**Sus scrofa XP_013850523.2 (alpha-aminoadipic semialdehyde dehydrogenase)**

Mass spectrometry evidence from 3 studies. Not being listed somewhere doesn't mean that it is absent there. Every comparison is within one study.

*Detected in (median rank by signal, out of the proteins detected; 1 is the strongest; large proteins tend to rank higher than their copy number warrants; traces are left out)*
  heart	rank 540 of 1300 (2 studies, 510 to 580)
  skeletal muscle (upper arm)	rank 750 of 1600 (1 study)
  muscle satellite cells	rank 970 of 2700 (1 study)
  skeletal muscle (thigh)	rank 810 of 1700 (1 study)
  skeletal muscle	rank 930 of 1800 (2 studies, 820 to 1000)